Citrobacter rodentium Periplasmic serine endoprotease DegP-like (htrA)

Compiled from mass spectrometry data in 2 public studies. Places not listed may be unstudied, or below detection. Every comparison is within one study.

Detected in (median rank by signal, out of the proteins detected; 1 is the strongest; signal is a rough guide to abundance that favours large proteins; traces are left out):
colon epithelium (Mus musculus with Citrobacter rodentium) — #3200 of 6300 (1 study)

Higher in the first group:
wild-type C. rodentium-attached cells (6 dpi) vs uninfected, in EpCAM+ colonic epithelial cells sorted from distal colon of C57BL/6 mice: 19× (n=3)
CRM12 C. rodentium-attached cells (6 dpi) vs uninfected, in EpCAM+ colonic epithelial cells sorted from distal colon of C57BL/6 mice: 7.3× (n=3)
C. rodentium-attached vs non-attached cells, wild-type infection at 6 dpi, in EpCAM+ colonic epithelial cells sorted from distal colon of C57BL/6 mice: 11× (n=3)
C. rodentium-attached vs non-attached cells, CRM12 infection at 6 dpi, in EpCAM+ colonic epithelial cells sorted from distal colon of C57BL/6 mice: 4× (n=3)